STRADA (STE20-related kinase adapter protein alpha), Homo sapiens

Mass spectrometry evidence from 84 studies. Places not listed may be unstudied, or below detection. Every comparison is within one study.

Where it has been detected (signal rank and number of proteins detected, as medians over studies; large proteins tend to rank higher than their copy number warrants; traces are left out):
- sputum: #420 of 2600 (1 study)
- pancreatic cancer cells: #2100 of 6300 (1 study)
- sperm: #1900 of 4500 (6 studies, 1600 to 2600)
- THP-1 macrophages: #2500 of 5500 (2 studies, 1100 to 3800)
- prefrontal cortex: #3400 of 8500 (1 study)
- blood outgrowth endothelial cells: #3500 of 8300 (1 study)
- cardiac endothelial cells: #3600 of 8400 (1 study)
- brain endothelial cells: #3600 of 8500 (1 study)
- HUVEC: #3600 of 8500 (1 study)
- aortic endothelial cells: #3700 of 8600 (1 study)
- liver endothelial cells: #3600 of 8400 (1 study)
- kidney endothelial cells: #3700 of 8500 (1 study)
- white matter: #3300 of 6900 (1 study)
- lung endothelial cells: #3800 of 8500 (1 study)
- MV4-11 cells: #3800 of 8400 (2 studies, 1300 to 6300)
- urothelial cells: #3600 of 7500 (1 study)
- adrenal gland: #3400 of 6300 (1 study)
- urothelial cells (Homo sapiens with BK polyomavirus): #3800 of 7500 (1 study)
- cerebral cortex: #3300 of 5500 (3 studies, 2500 to 3400)
- LM2 cells: #3800 of 7100 (1 study)
- temporal cortex: #3400 of 5300 (1 study)
- renal proximal tubular epithelial cells: #4000 of 7500 (1 study)
- monocyte-derived macrophages: #3500 of 5800 (1 study)
- renal proximal tubular epithelial cells (Homo sapiens with BK polyomavirus): #4100 of 7500 (1 study)
- choroid plexus organoids: #3900 of 6300 (1 study)
- HepG2 cells: #4400 of 8200 (1 study)
- dermal microvascular endothelial cells: #4000 of 6500 (1 study)
- iPSC-derived macrophages: #3600 of 5300 (1 study)
- CA1 region of hippocampus: #3700 of 5300 (1 study)
- IMR-90 cells: #4400 of 7500 (1 study)
- PANC-1 cells: #3900 of 5900 (1 study)
- cultured breast cell line: #4300 of 6900 (1 study)
- organotypic epidermis: #4200 of 6700 (1 study)
- D283 Med cells: #5100 of 9600 (1 study)
- testis: #4000 of 5700 (1 study)
- breast tumor: #4300 of 6700 (1 study)
- iPSC-derived neuronal cells: #4600 of 7600 (1 study)
- glioma stem cells: #4500 of 7000 (1 study)
- Ewing sarcoma cells: #4600 of 7300 (1 study)
- melanoma: #4700 of 7300 (1 study)
- medulloblastoma: #5000 of 8200 (1 study)
- medulloblastoma tumor: #5000 of 8300 (1 study)
- SK-MEL-28 cells: #5800 of 11000 (1 study)
- HCT116 cells: #5200 of 8800 (2 studies, 4300 to 6100)
- endothelial colony forming cells: #5100 of 8300 (1 study)
- H460 cells: #4600 of 6500 (1 study)
- microglia: #4800 of 7200 (1 study)
- Merkel cell carcinoma xenograft tumor (Homo sapiens with Mus musculus): #6000 of 11000 (1 study)
- induced pluripotent stem cells: #5300 of 8000 (1 study)
- RC-K8 cells: #5300 of 7800 (1 study)
- HMC3 cells: #5500 of 8200 (1 study)
- HEK293 cells: #5900 of 9000 (3 studies, 5400 to 6100)
- HEK293T cells: #5700 of 8500 (5 studies, 4100 to 6800)
- U2OS cells: #5800 of 8700 (1 study)
- lung: #6300 of 9800 (2 studies, 5700 to 6900)
- kidney tubular epithelial cells: #6100 of 9200 (1 study)
- 1321N1 cells: #7000 of 11000 (1 study)
- Huh7 cells: #7100 of 11000 (1 study)
- LS180 cells: #7300 of 11000 (1 study)
- iPSC-derived cardiomyocytes: #7500 of 11000 (1 study)

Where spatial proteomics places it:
- cytosol: U2OS cells, HEK293 cells
- cytosol, including cytoskeleton: U251 cells

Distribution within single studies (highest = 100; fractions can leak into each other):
- MCF7 cells 100, LCC2 cells 75, HCC1187 cells 63, BT-549 cells 59, down to HCC1569 cells 31
- MCF7 cells 100, MDA-MB-157 cells 71, HCC1143 cells 70, HCC38 cells 65, down to SUM149PT cells 36
- Kasumi-10 cells 100, TALL-104 cells 74, CCRF-HSB-2 cells 73, ALL-PO cells 71, down to REH cells 26

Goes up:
- 10-week cortical organoids differentiated from human induced pluripotent stem cells vs human induced pluripotent stem cells (UCLiOO017-A-1 line) | cortical organoids (IDMA medium) vs undifferentiated iPSCs | 2.2x (n=3)
- human KOLF2.1J iPSCs differentiated into neurons in culture | day 10 of neuronal differentiation vs undifferentiated iPSCs | 1.6x (n=5)
- human KOLF2.1J iPSCs differentiated into neurons in culture | day 14 of neuronal differentiation vs undifferentiated iPSCs | 1.6x (n=5)
- human KOLF2.1J iPSCs differentiated into neurons in culture | day 21 of neuronal differentiation vs undifferentiated iPSCs | 1.9x (n=5)
- human MCF-7 breast cancer cells FACS-sorted from 3D spheroids | co-culture with neural progenitor cells vs spheroids alone | 2.4x (n=4)
- human OCI-Ly8 diffuse large B cell lymphoma cells | DOT1L inhibitor plus EZH2 inhibitor vs DMSO | 1.5x (n=4)
- human ReNcell neural stem cells differentiated into neurons | day 18 vs day 0 of neuronal induction, 3D culture | 1.5x (n=2)
- human SW620 colorectal adenocarcinoma cells vs human SW480 colorectal adenocarcinoma cells | SW620 vs SW480 cells | 1.4x (n=3)

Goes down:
- human A549 cells | influenza A virus infection (18 h) vs mock | quantified only in mock (n=3)
- FACS-sorted erythroid cells from in vitro differentiation of human CD34+ hematopoietic stem and progenitor cells | polychromatophilic stage vs late basophilic stage | 1.7x (n=4)
- patient-derived GNS166 glioma stem cells cultured as adherent neural stem cell cultures | 5 µM FRB44 vs untreated | 1.6x (n=4)
- human HCT-116 colon cancer cells | CB039 (24 h) vs DMSO | 1.8x (n=4)
- human HCT-116 colon cancer cells | CB093 (24 h) vs DMSO | 1.9x (n=4)
- proliferative early-passage human IMR90 lung fibroblasts | DMAG-17 (3 days) vs untreated | 1.6x (n=3)
- human induced pluripotent stem cells 201B7 vs human dermal fibroblasts HDF1388 in culture | iPSC 201B7 vs parental dermal fibroblasts | 3.8x (n=3)
- human Ff-I01 iPSCs differentiated into hepatocyte-like cells in 2D culture | day 13 of differentiation vs day 0 iPSCs | 2.4x (n=3)
- human Ff-I01 iPSCs differentiated into hepatocyte-like cells in 2D culture | day 17 of differentiation vs day 0 iPSCs | 3.3x (n=2)
- human Ff-I01 iPSCs differentiated into hepatocyte-like cells in 2D culture | day 21 of differentiation vs day 0 iPSCs | 2x (n=3)
- human LNCaP cells | compound T (48 h) vs DMSO | 1.5x (n=3)
- human LX-2 hepatic stellate cell line lysates | TGF-β1 vs untreated | 1.6x (n=6)
- human MCF7 breast cancer cells | long-term estrogen-deprived (LTED) vs parental, both serum-starved and unstimulated | 1.8x (n=3)
- human SKOV3-IP1 ovarian cancer cells | 500 nM decitabine vs untreated | quantified only in control (n=3)

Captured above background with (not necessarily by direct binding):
- anti-HA pull-downs from human cultured cells arrested in mitosis with nocodazole and treated with BI-2536 | PLK1-3HA pull-down vs control pull-down | quantified only in PLK1-3HA (n=6)
- Strep affinity pull-downs from human HEK293T cells | TwinStrep-AMPK alpha1 pull-down vs vector control pull-down | quantified only in AMPK alpha1 bait (n=3)
- XO44 probe pull-downs from human MV4-11 cells | 1 µM XO44 probe vs no probe (DMSO only) | quantified only in Probe only (n=2)

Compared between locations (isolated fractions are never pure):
- Homo sapiens CD4+ T cells | nucleus vs cytosol, resting cells | 2.4x lower (n=3)
- Homo sapiens CD4+ T cells | membrane/organelle fraction vs cytosol, resting cells | 1.8x lower (n=3)

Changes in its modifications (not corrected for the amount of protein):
- S2 phosphorylation (Q7RTN6): human retinal pigment epithelial cells | okadaic acid vs untreated | 1.9x higher (n=3)
- S313 phosphorylation (Q7RTN6): human DLD-1 cells | 10% serum (10 min) vs untreated | 4x lower (n=4)
- S46 phosphorylation (Q7RTN6): human cardiac myocytes (HCM) in culture | 10% serum (10 min) vs untreated | 1.8x lower (n=4)